**Mrpl37 – Large ribosomal subunit protein mL37, Mus musculus (entries 1 to 156 of 312)**

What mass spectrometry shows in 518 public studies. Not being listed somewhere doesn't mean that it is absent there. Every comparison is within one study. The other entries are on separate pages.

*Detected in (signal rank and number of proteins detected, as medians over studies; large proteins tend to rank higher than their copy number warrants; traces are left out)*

colon epithelium (Mus musculus with Citrobacter rodentium)  no. 660 of 6300 (1 study)
cardiomyocytes  no. 700 of 3900 (2 studies, 610 to 800)
B16-F10 cells  no. 1000 of 7400 (1 study)
hepatoma cells  no. 1200 of 8600 (1 study)
N9 microglia  no. 1000 of 6300 (1 study)
NSC-34 cells  no. 1000 of 6300 (1 study)
heart left ventricle  no. 870 of 4200 (5 studies, 270 to 1800)
diaphragm  no. 1100 of 6100 (1 study)
right ventricle  no. 980 of 4900 (3 studies, 960 to 1000)
left ventricle  no. 990 of 4700 (6 studies, 850 to 1400)
brown adipose tissue  no. 1000 of 4500 (10 studies, middle half 900 to 1100)
intestinal organoids  no. 1100 of 5300 (2 studies, 1000 to 1200)
spinal cord neural stem cells  no. 1200 of 5400 (1 study)
mIMCD-3 cells  no. 1200 of 5100 (2 studies, 950 to 1400)
MEF cells  no. 1200 of 5100 (1 study)
colon epithelial cells  no. 1200 of 4700 (5 studies, 840 to 2800)
adipose tissue  no. 1400 of 6500 (1 study)
MH22a cells  no. 1400 of 6300 (1 study)
Th2 cells  no. 1600 of 7200 (2 studies, 1500 to 1600)
left atrium  no. 1400 of 5300 (2 studies, 1200 to 1500)
skeletal muscle fibers  no. 810 of 1800 (1 study)
fibroblasts  no. 1500 of 6400 (2 studies, 1400 to 1700)
kidney medullary cells  no. 1200 of 4200 (1 study)
immortalized macrophages  no. 1300 of 4900 (1 study)
lymph node T cells  no. 1600 of 7000 (1 study)
LM3 cells  no. 1500 of 5800 (1 study)
LLC cells  no. 1400 of 5500 (1 study)
intestinal epithelial cells  no. 1700 of 7300 (1 study)
activated CD4+ T cells  no. 1300 of 4600 (2 studies, 1200 to 1500)
kidney tubules  no. 1500 of 6100 (2 studies, 1500 to 1600)
neuroblastoma tumor  no. 1800 of 8200 (2 studies, 1600 to 2000)
hematopoietic progenitor cells  no. 1600 of 6600 (1 study)
right atrium  no. 1500 of 5500 (2 studies, 1400 to 1600)
spinal cord stem cell cultures  no. 1400 of 4900 (1 study)
spermatogonia  no. 1600 of 5900 (2 studies, 1300 to 1800)
Hepa 1-6 cells  no. 1600 of 6100 (2 studies, 580 to 2600)
cultured hippocampal neurons  no. 1400 of 4400 (1 study)
B16 cells  no. 1600 of 5600 (1 study)
heart  no. 1300 of 3800 (30 studies, middle half 1100 to 1500)
astrocytes  no. 1700 of 6800 (2 studies, 1600 to 1900)
activated B cells  no. 1900 of 7800 (2 studies, 1800 to 1900)
Y1 cells  no. 1200 of 3400 (1 study)
primary myoblasts  no. 1500 of 5000 (2 studies, 1000 to 2000)
neural stem cells  no. 1800 of 6500 (2 studies, 1600 to 1900)
KP-1 cells  no. 1300 of 3600 (1 study)
cardiac outflow tract  no. 1700 of 6200 (1 study)
kidney  no. 1600 of 5200 (23 studies, middle half 1200 to 1800)
induced regulatory T cells  no. 1400 of 3800 (1 study)
small intestine epithelium  no. 1400 of 4200 (2 studies, 910 to 2000)
Ba/F3 cells  no. 1600 of 4900 (3 studies, 1100 to 1800)
osteoclasts  no. 1300 of 3400 (1 study)
heart infarct border zone  no. 1200 of 2900 (1 study)
Th17 cells  no. 1500 of 4600 (2 studies, 870 to 2200)
C2C12 cells  no. 1800 of 6100 (2 studies, 1700 to 1900)
colon  no. 2000 of 7500 (5 studies, 1600 to 3700)
jejunum  no. 1900 of 6700 (2 studies, 1400 to 2400)
IMG microglial cells  no. 2000 of 7700 (2 studies, 1800 to 2300)
soleus muscle  no. 1600 of 4800 (5 studies, 1300 to 2500)
pancreatic epithelial cells  no. 1700 of 5400 (1 study)
E0771 cells  no. 1800 of 6000 (1 study)
C2C12 myotubes  no. 1700 of 5300 (2 studies, 1100 to 2400)
Hoxb8 progenitor cells  no. 1700 of 4800 (1 study)
subcutaneous adipose tissue  no. 2300 of 8700 (1 study)
CD8+ T cells  no. 2000 of 6800 (10 studies, middle half 1600 to 2300)
mixed forebrain culture  no. 1400 of 3300 (1 study)
BV-2 cells  no. 1900 of 6100 (4 studies, 1400 to 2400)
muscle stem cells  no. 2000 of 6900 (1 study)
Neuro-2a cells  no. 2100 of 6900 (3 studies, 1500 to 2400)
cortical neurons (Mus musculus with West Nile virus)  no. 1800 of 4800 (1 study)
MutuDC cells  no. 2100 of 6400 (1 study)
cortical astrocytes  no. 2100 of 6500 (1 study)
spleen B cells  no. 2000 of 5900 (2 studies, 1700 to 2300)
proximal colon  no. 2000 of 5900 (1 study)
spermatocytes  no. 2200 of 7000 (1 study)
blood progenitor cells  no. 2400 of 8300 (1 study)
EpH4 cells  no. 1100 of 1800 (1 study)
KPK cells  no. 1600 of 3700 (1 study)
visceral adipose tissue  no. 2500 of 8700 (1 study)
preosteoclasts  no. 2000 of 5600 (1 study)
somites  no. 2300 of 7500 (1 study)
reprogrammed hepatocytes  no. 1600 of 3800 (1 study)
anterior presomitic mesoderm  no. 2300 of 7500 (1 study)
RAW264.7 cells  no. 1900 of 5300 (3 studies, 1600 to 2600)
B cells  no. 2200 of 6800 (2 studies, 1500 to 2900)
liver  no. 1900 of 5100 (77 studies, middle half 1700 to 2300)
retinal progenitor cells  no. 1900 of 4700 (1 study)
naive CD4+ T cells  no. 1800 of 4500 (1 study)
quadriceps muscle  no. 1800 of 4200 (2 studies, 820 to 2700)
small intestine  no. 2100 of 6000 (2 studies, 1800 to 2500)
embryo head  no. 2400 of 7400 (1 study)
pre-B cells  no. 1500 of 3100 (1 study)
thymus  no. 2500 of 7800 (3 studies, 1500 to 2800)
colon (Mus musculus with Citrobacter rodentium)  no. 1900 of 4700 (1 study)
T-cell blasts  no. 1800 of 4100 (1 study)
distal colon  no. 2200 of 6000 (1 study)
hippocampal neurons  no. 2400 of 7300 (2 studies, 1900 to 3000)
bEnd.3 cells  no. 2100 of 5300 (2 studies, 2000 to 2200)
tibialis anterior muscle  no. 1600 of 3000 (1 study)
inhibitory forebrain neurons  no. 1800 of 3800 (1 study)
embryonic fibroblasts  no. 2300 of 6400 (19 studies, middle half 2200 to 2700)
T cells  no. 2300 of 6100 (3 studies, 1400 to 2800)
CD4+ T cells  no. 2400 of 7100 (7 studies, 1900 to 2900)
cytotoxic T cells  no. 2400 of 6600 (5 studies, 1600 to 2700)
forebrain excitatory neurons  no. 2000 of 4700 (1 study)
embryonic stem cells  no. 2100 of 5000 (23 studies, middle half 1800 to 2500)
ML-1 cells  no. 2500 of 7000 (1 study)
J774A.1 cells  no. 2300 of 5900 (1 study)
thalamus  no. 2800 of 8800 (1 study)
pluripotent stem cells  no. 2500 of 7000 (1 study)
hepatocytes  no. 1900 of 3900 (5 studies, 720 to 2500)
blastocyst  no. 2000 of 4400 (3 studies, 1900 to 2800)
cortical neurons  no. 2300 of 5800 (6 studies, 1500 to 2800)
ileum  no. 2400 of 6100 (1 study)
γδT17 cells  no. 2400 of 6100 (1 study)
primary neurons  no. 2900 of 9200 (1 study)
primary hepatocytes  no. 2100 of 4900 (2 studies, 1900 to 2300)
oocytes  no. 2100 of 4700 (2 studies, 1700 to 2500)
ovary  no. 2500 of 6900 (2 studies, 2100 to 3000)
immortalized bone marrow-derived macrophages  no. 2200 of 5100 (3 studies, 1900 to 2600)
large intestine  no. 2600 of 7300 (1 study)
pancreatic cancer organoids  no. 2200 of 5100 (1 study)
embryonic cerebral cortex  no. 2400 of 6200 (2 studies, 2100 to 2800)
mesangial cells  no. 1800 of 3500 (1 study)
marginal zone B cells  no. 2200 of 4900 (1 study)
splenic marginal zone B cells  no. 2200 of 4900 (1 study)
muscle  no. 1900 of 3500 (2 studies, 1700 to 2000)
dorsal root ganglion  no. 2800 of 7900 (3 studies, 2500 to 3500)
posterior presomitic mesoderm  no. 2700 of 7400 (1 study)
muscle satellite cells  no. 1700 of 2700 (1 study)
intestine  no. 2600 of 6200 (2 studies, 2100 to 3000)
bone marrow-derived macrophages  no. 2600 of 6300 (6 studies, 2000 to 4300)
spinal cord macrophages  no. 3000 of 8400 (1 study)
lymph node fibroblastic reticular cells  no. 1700 of 2800 (1 study)
pancreatic cancer cells  no. 2800 of 7100 (1 study)
bone marrow pro/pre-B cells  no. 2100 of 4200 (1 study)
bone marrow inflammatory monocytes  no. 2700 of 6700 (1 study)
glomerular endothelial cells  no. 2100 of 4000 (1 study)
liver-recruited macrophages  no. 2200 of 4600 (1 study)
cerebral cortex  no. 2700 of 6800 (7 studies, 2300 to 3500)
splenic red pulp macrophages  no. 2700 of 6400 (1 study)
gastruloids  no. 2300 of 5000 (1 study)
cortical cultures  no. 2200 of 4200 (1 study)
hypothalamus  no. 2700 of 6300 (5 studies, 1300 to 3600)
cecum  no. 2200 of 4200 (1 study)
NIH-3T3 cells  no. 2400 of 4900 (5 studies, 1900 to 2700)
epididymal white adipose tissue  no. 2800 of 6700 (2 studies, 2000 to 3600)
prefrontal cortex  no. 2600 of 5600 (4 studies, 2100 to 2900)
Hoxb8-derived macrophages  no. 2500 of 5100 (2 studies, 2000 to 2900)
AML cells  no. 2600 of 5600 (1 study)
small cell lung cancer cells  no. 2600 of 5700 (1 study)
round spermatids  no. 2700 of 6100 (2 studies, 2500 to 2900)
skeletal muscle  no. 2200 of 3800 (8 studies, middle half 1400 to 2700)
activated splenocytes  no. 2500 of 5000 (1 study)
iKras PDAC cells  no. 2500 of 5100 (1 study)
gastric epithelial cells  no. 2300 of 4400 (1 study)
spleen  no. 2900 of 6600 (11 studies, middle half 2100 to 3300)